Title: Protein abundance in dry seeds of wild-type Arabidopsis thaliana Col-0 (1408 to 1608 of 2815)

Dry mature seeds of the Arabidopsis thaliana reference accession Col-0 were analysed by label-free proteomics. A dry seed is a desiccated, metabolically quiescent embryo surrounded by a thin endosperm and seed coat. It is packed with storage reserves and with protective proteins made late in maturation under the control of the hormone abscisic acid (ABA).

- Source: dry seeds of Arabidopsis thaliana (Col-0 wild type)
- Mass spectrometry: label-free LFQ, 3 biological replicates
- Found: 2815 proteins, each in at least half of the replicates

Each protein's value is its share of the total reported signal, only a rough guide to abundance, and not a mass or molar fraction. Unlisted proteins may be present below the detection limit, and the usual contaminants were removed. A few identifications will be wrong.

rank	symbol	protein_name	abundance (ppm)
1408	CYP38	Peptidyl-prolyl cis-trans isomerase CYP38, chloroplastic	38
1409	CLPP6	ATP-dependent Clp protease proteolytic subunit 6, chloroplastic	38
1410	HEMC	Porphobilinogen deaminase, chloroplastic	38
1411	At5g14105	Transmembrane protein	38
1412	ACCT1	Acetyl-CoA acetyltransferase 1	38
1413	OST1A	Dolichyl-diphosphooligosaccharide--protein glycosyltransferase subunit 1A	38
1414	VPS51	Vacuolar protein sorting-associated protein 51 homolog	38
1415	KTI5	Kunitz trypsin inhibitor 5	38
1416	At1g71840	Transducin family protein / WD-40 repeat family protein	38
1417	RABA1A	Ras-related protein RABA1a	38
1418	At4g09520	Uncharacterized protein AT4g09520	38
1419	PTAC16	Protein PLASTID TRANSCRIPTIONALLY ACTIVE 16, chloroplastic	38
1420	At5g03660	Uncharacterized protein	37
1421	ECA1/ECA4	Calcium-transporting ATPase 1, endoplasmic reticulum-type	37
1422	CBR2	NADH-cytochrome b5 reductase-like protein	37
1423	PAB8	Polyadenylate-binding protein 8	37
1424	At5g21060	Homoserine dehydrogenase	37
1425	At2g37690	phosphoribosylaminoimidazole carboxylase	37
1426	AT5G46020.1		37
1427	AVPL1/AVPL2	Pyrophosphate-energized membrane proton pump 2	37
1428	At4g28706	PfkB-like carbohydrate kinase family protein	37
1429	ORP3C	Oxysterol-binding protein-related protein 3C	37
1430	UGGT	UDP-glucose:glycoprotein glucosyltransferase	37
1431	At1g01170	(thale cress) hypothetical protein	37
1432	ENODL2	Early nodulin-like protein 2	37
1433	BRR2A	DExH-box ATP-dependent RNA helicase DExH12	37
1434	AT3G24200.1		37
1435	At1g72550	Phenylalanine--tRNA ligase beta subunit, cytoplasmic	37
1436	DRP2B	Dynamin-2B	37
1437	RGGA	RGG repeats nuclear RNA binding protein A	37
1438	HCF136	Photosystem II stability/assembly factor HCF136, chloroplastic	36
1439	SAMC1	S-adenosylmethionine carrier 1, chloroplastic/mitochondrial	36
1440	STIC2	Nucleoid-associated protein At2g24020, chloroplastic	36
1441	At2g44050	6,7-dimethyl-8-ribityllumazine synthase, chloroplastic	36
1442	CML20	Probable calcium-binding protein CML20	36
1443	At4g26910	Dihydrolipoyllysine-residue succinyltransferase component of 2-oxoglutarate dehydrogenase complex 2, mitochondrial	36
1444	CUTA	Protein CutA, chloroplastic	36
1445	UEV1C	Ubiquitin-conjugating enzyme E2 variant 1C	36
1446	CAD4	Cinnamyl alcohol dehydrogenase 4	36
1447	HSP17.6C	17.6 kDa class I heat shock protein 3	36
1448	SPDSYN1	Spermidine synthase 1	36
1449	RNS2	Ribonuclease 2	36
1450	CHC2	Clathrin heavy chain 2	36
1451	At5g03820	GDSL esterase/lipase At5g03820	36
1452	KAT5	3-ketoacyl-CoA thiolase 5, peroxisomal	36
1453	At3g52640/At3g52650	Nicastrin	36
1454	PSRP2	Small ribosomal subunit protein cS22	36
1455	At1g18270	Ketose-bisphosphate aldolase class-II family protein	36
1456	CPN60B2	Chaperonin 60 subunit beta 2, chloroplastic	36
1457	ACBP1	Acyl-CoA-binding domain-containing protein 1	35
1458	ACX4	Acyl-coenzyme A oxidase 4, peroxisomal	35
1459	TIF3E1	Eukaryotic translation initiation factor 3 subunit E	35
1460	At1g62225	(thale cress) hypothetical protein	35
1461	NAGK	Acetylglutamate kinase, chloroplastic	35
1462	ALDH2C4	Aldehyde dehydrogenase family 2 member C4	35
1463	At2g18110	Elongation factor 1-delta 2	35
1464	AT4G00860.1	Arabidopsis thaliana ozone-induced protein 1	35
1465	APUM5	Pumilio homolog 5	35
1466	ATPD	ATP synthase subunit delta, chloroplastic	35
1467	OTC	Ornithine transcarbamylase, chloroplastic	35
1468	HMGB5	High mobility group B protein 5	35
1469	PHS2	Alpha-glucan phosphorylase 2, cytosolic	35
1470	NDA1	Internal alternative NAD(P)H-ubiquinone oxidoreductase A1, mitochondrial	35
1471	AAO4	Aldehyde oxidase 4	35
1472	CML14	Probable calcium-binding protein CML14	35
1473	PCAP1	Plasma membrane-associated cation-binding protein 1	35
1474	RCA	Ribulose bisphosphate carboxylase/oxygenase activase, chloroplastic	35
1475	At3g20790	NAD(P)-binding Rossmann-fold superfamily protein	35
1476	VPS26B	Vacuolar protein sorting-associated protein 26B	35
1477	RPT4A	26S proteasome regulatory subunit 10B homolog A	35
1478	At5g58330	Malate dehydrogenase [NADP], chloroplastic	35
1479	At1g13690	(thale cress) hypothetical protein	35
1480	At5g04830	(thale cress) hypothetical protein	34
1481	GAMMACA1	Gamma carbonic anhydrase 1, mitochondrial	34
1482	LACS9	Long chain acyl-CoA synthetase 9, chloroplastic	34
1483	At5g54750	Trafficking protein particle complex subunit	34
1484	HPR	Glycerate dehydrogenase HPR, peroxisomal	34
1485	At4g34480	Glucan endo-1,3-beta-glucosidase 7	34
1486	VPS32.2/VPS32.1	Vacuolar protein sorting-associated protein 32 homolog 2	34
1487	NHD1	Sodium/proton antiporter 1	34
1488	AT3G08600.1		34
1489	At1g44820	At1g44820	34
1490	GLY3	Persulfide dioxygenase ETHE1 homolog, mitochondrial	34
1491	At3g04780	PITH domain-containing protein At3g04780	34
1492	At5g67630	RuvB-like helicase	34
1493	RGP5	Probable UDP-arabinopyranose mutase 5	34
1494	At3g45770	Enoyl-[acyl-carrier-protein] reductase, mitochondrial	34
1495	JMJ30	Lysine-specific demethylase JMJ30	34
1496	At5g19150	ATP-dependent (S)-NAD(P)H-hydrate dehydratase	34
1497	LTA3	Dihydrolipoyllysine-residue acetyltransferase component 1 of pyruvate dehydrogenase complex, mitochondrial	34
1498	IDH1	Isocitrate dehydrogenase [NAD] regulatory subunit 1, mitochondrial	34
1499	ABI5	Protein ABSCISIC ACID-INSENSITIVE 5	34
1500	FAH	Fumarylacetoacetase	34
1501	GLDP2	Glycine dehydrogenase (decarboxylating) 2, mitochondrial	34
1502	At3g48410	Alpha/beta-Hydrolases superfamily protein	34
1503	GDPDL3	Glycerophosphodiester phosphodiesterase GDPDL3	34
1504	QCR9	Cytochrome b-c1 complex subunit 9, mitochondrial	33
1505	PURA1	Transcription factor Pur-alpha 1	33
1506	At1g21080	At1g21080/T22I11_9	33
1507	APX3	L-ascorbate peroxidase 3	33
1508	OVA9	Glutamine--tRNA ligase, cytoplasmic	33
1509	S-ACP-DES5	Stearoyl-[acyl-carrier-protein] 9-desaturase 5, chloroplastic	33
1510	PGMP	Phosphoglucomutase, chloroplastic	33
1511	PFD6	Prefoldin subunit 6	33
1512	DEK3	DEK domain-containing chromatin-associated protein 3	33
1513	NOL	Chlorophyll(ide) b reductase NOL, chloroplastic	33
1514	At2g40660	Nucleic acid-binding, OB-fold-like protein	33
1515	SGT1B	Protein SGT1 homolog B	33
1516	PAT	Bifunctional aspartate aminotransferase and glutamate/aspartate-prephenate aminotransferase	33
1517	At1g04850	UBA domain-containing protein	33
1518	At5g56260	Putative 4-hydroxy-4-methyl-2-oxoglutarate aldolase 3	33
1519	GYRA	DNA gyrase subunit A, chloroplastic/mitochondrial	33
1520	GSA2	Glutamate-1-semialdehyde 2,1-aminomutase 2, chloroplastic	33
1521	VSP2	Vegetative storage protein 2	33
1522	At1g24050	At1g24050/T23E23_11	33
1523	I-2	Protein phosphatase inhibitor 2	33
1524	At3g46220	E3 UFM1-protein ligase 1 homolog	33
1525	AT1G15820.1	light harvesting complex photosystem II subunit 6	32
1526	ECR	Very-long-chain enoyl-CoA reductase	32
1527	DHAR2	Glutathione S-transferase DHAR2	32
1528	PHOS32	Universal stress protein PHOS32	32
1529	At5g49555	Pyridine nucleotide-disulfide oxidoreductase domain-containing protein 2	32
1530	ERDJ3B	DnaJ protein ERDJ3B	32
1531	At2g25520	Probable sugar phosphate/phosphate translocator At2g25520	32
1532	HMT3	Homocysteine S-methyltransferase 3	32
1533	CLPT2	ATP-dependent Clp protease ATP-binding subunit CLPT2, chloroplastic	32
1534	COQ5	2-methoxy-6-polyprenyl-1,4-benzoquinol methylase, mitochondrial	32
1535	VPS35A	Vacuolar protein sorting-associated protein 35A	32
1536	CCR1	Cinnamoyl-CoA reductase 1	32
1537	At3g16895	Defensin-like protein 47	32
1538	At3g56460	Enoyl reductase (ER) domain-containing protein	32
1539	SHH2	Protein SAWADEE HOMEODOMAIN HOMOLOG 2	32
1540	At5g11770	NADH dehydrogenase [ubiquinone] iron-sulfur protein 7, mitochondrial	32
1541	NSF	Vesicle-fusing ATPase	32
1542	PAP9	Probable plastid-lipid-associated protein 9, chloroplastic	32
1543	FOX3	Berberine bridge enzyme-like 5	32
1544	RPL21	Large ribosomal subunit protein bL21c	32
1545	PER13	Peroxidase 13	32
1546	PMEI6	Pectinesterase inhibitor 6	32
1547	At3g44330	Nicalin	32
1548	CYS1	Cysteine proteinase inhibitor 1	32
1549	PTEN2A	Phosphatidylinositol 3,4,5-trisphosphate 3-phosphatase and protein-tyrosine-phosphatase PTEN2A	32
1550	MTHFR2	Methylenetetrahydrofolate reductase (NADH) 2	32
1551	RH38	DEAD-box ATP-dependent RNA helicase 38	32
1552	nad2arabC		32
1553	rpl22	Large ribosomal subunit protein uL22c	31
1554	FAD-OXR	Berberine bridge enzyme-like 22	31
1555	FSD2	Superoxide dismutase [Fe] 2, chloroplastic	31
1556	AT1G29850	Programmed Cell Death protein 5	31
1557	CLPP2	ATP-dependent Clp protease proteolytic subunit 2, mitochondrial	31
1558	At2g25950	PITH domain protein (DUF1000)	31
1559	At4g32940	Vacuolar-processing enzyme gamma-isozyme	31
1560	CLPT1	ATP-dependent Clp protease ATP-binding subunit CLPT1, chloroplastic	31
1561	ARA1	L-arabinokinase	31
1562	YSL6	Probable metal-nicotianamine transporter YSL6	31
1563	RD21B	Probable cysteine protease RD21B	31
1564	CAND1	Cullin-associated NEDD8-dissociated protein 1	31
1565	At1g67280	Probable lactoylglutathione lyase, chloroplastic	31
1566	HSK	Homoserine kinase	31
1567	G6PD5	Glucose-6-phosphate 1-dehydrogenase 5, cytoplasmic	31
1568	CRWN1	Protein CROWDED NUCLEI 1	31
1569	At1g78780	Pathogenesis-related family protein	31
1570	At3g51050	FG-GAP repeat-containing protein	31
1571	At5g16010	3-oxo-5-alpha-steroid 4-dehydrogenase family protein	31
1572	ILA	Protein ILITYHIA	31
1573	GRXS16	Bifunctional monothiol glutaredoxin-S16, chloroplastic	31
1574	CYP71B10	Cytochrome P450 71B10	31
1575	FER	Receptor-like protein kinase FERONIA	31
1576	AT5G08060.1		31
1577	RPL27AC/RPL27AB	Large ribosomal subunit protein uL15x	31
1578	GEBP	GLABROUS1 enhancer-binding protein	31
1579	At2g32520	Alpha/beta-Hydrolases superfamily protein	31
1580	UKL1	Uridine/cytidine kinase UKL1, chloroplastic	30
1581	NBP35	Cytosolic Fe-S cluster assembly factor NBP35	30
1582	RABF2A	Ras-related protein RABF2a	30
1583	PUX5	Plant UBX domain-containing protein 5	30
1584	HNL	Alpha-hydroxynitrile lyase	30
1585	BETAC-AD	Beta-adaptin-like protein C	30
1586	PDIL2-2	Protein disulfide-isomerase like 2-2	30
1587	At3g13560	Glucan endo-1,3-beta-glucosidase 4	30
1588	PGM1	2,3-bisphosphoglycerate-independent phosphoglycerate mutase 1	30
1589	At5g10920	Argininosuccinate lyase, chloroplastic	30
1590	TMN3	Transmembrane 9 superfamily member 3	30
1591	SDH6	Succinate dehydrogenase subunit 6, mitochondrial	30
1592	CLPR4	ATP-dependent Clp protease proteolytic subunit-related protein 4, chloroplastic	30
1593	VAMP712/VAMP711	Vesicle-associated membrane protein 712	30
1594	At3g18860	Transducin family protein / WD-40 repeat family protein	30
1595	RBP45A	Polyadenylate-binding protein RBP45A	30
1596	LACS6	Long chain acyl-CoA synthetase 6, peroxisomal	30
1597	TTM1	Inorganic pyrophosphatase TTM1	30
1598	PHB2	Prohibitin-2, mitochondrial	30
1599	PSB27-1	Photosystem II repair protein PSB27-H1, chloroplastic	30
1600	CLPR3	ATP-dependent Clp protease proteolytic subunit-related protein 3, chloroplastic	30
1601	LSM6B/LSM6A	Sm-like protein LSM36B	30
1602	HOZ	Non-canonical heme oxygenase HOZ, chloroplastic	30
1603	CPX1	Coproporphyrinogen-III oxidase 1, chloroplastic	30
1604	MBS2	Protein METHYLENE BLUE SENSITIVITY 2	30
1605	ABCC5	ABC transporter C family member 5	30
1606	ACO2	Aconitate hydratase 2, mitochondrial	30
1607	OST1B	Dolichyl-diphosphooligosaccharide--protein glycosyltransferase subunit 1B	29
1608	AAE13	Malonate--CoA ligase	29